# LPC 22:3

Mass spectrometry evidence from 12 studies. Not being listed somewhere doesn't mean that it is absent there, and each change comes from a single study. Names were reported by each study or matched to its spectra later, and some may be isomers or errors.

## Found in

• liver (Mus musculus) | 3 studies
• blood plasma (Mus musculus) | 2 studies
• esophagus (Homo sapiens) | 1 study
• foreskin fibroblasts (Homo sapiens with human cytomegalovirus) | 1 study
• cerebral cortex (Mus musculus) | 1 study
• blood serum (Mus musculus) | 1 study
• gastroesophageal junction (Mus musculus) | 1 study
• heart (Mus musculus) | 1 study
• bone marrow-derived macrophages (Mus musculus) | 1 study

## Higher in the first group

• lauric acid-rich diet vs normal chow, both with vehicle — plasma of female mice with experimental autoimmune encephalomyelitis — 7.2-fold (n=9)
• high-fat diet vs chow diet, both with plain water — serum of adult male C57BL/6 mice — 1.6-fold (n=11)
• romidepsin plus cabozantinib vs untreated — human Huh7 hepatocellular carcinoma cells — 3.4-fold (n=4)
• trans-fatty-acid vs cis-fatty-acid high-fat diet — liver of Ldlr-/- mice — 2-fold (n=10)

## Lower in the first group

• LPS plus IFNγ vs untreated — bone marrow-derived macrophages from mice — 3-fold (n=4)